rpc19 (DNA-directed RNA polymerases I and III subunit RPAC2), Schizosaccharomyces pombe

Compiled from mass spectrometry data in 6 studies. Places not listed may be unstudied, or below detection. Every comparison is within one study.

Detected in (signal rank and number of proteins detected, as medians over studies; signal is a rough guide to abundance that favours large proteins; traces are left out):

cultured cells  #1000 of 2400 (3 studies, 950 to 1200)

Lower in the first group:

thiamine (6 h, slp1 repression) vs 0 h, in fission yeast p41-nmt1:slp1 cells grown in EMM: 1.5-fold (n=4)
phosphate-free medium for 4 h vs before starvation, in Schizosaccharomyces pombe whole-cell lysates: 1.3-fold
phosphate-free medium for 8 h vs before starvation, in Schizosaccharomyces pombe whole-cell lysates: 1.5-fold
phosphate-free medium for 12 h vs before starvation, in Schizosaccharomyces pombe whole-cell lysates: 1.7-fold
phosphate-free medium for 24 h vs before starvation, in Schizosaccharomyces pombe whole-cell lysates: 1.7-fold
phosphate starvation for 12 h vs phosphate-replete medium, in culture medium of Schizosaccharomyces pombe cells grown in defined synthetic medium for 12 h: 1.6-fold (n=3)

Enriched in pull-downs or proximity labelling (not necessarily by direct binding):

GFP-CENP-A (Cnp1) pull-down vs untagged control, in anti-GFP pull-downs of MNase-solubilized chromatin from fission yeast cells: 14-fold (n=4)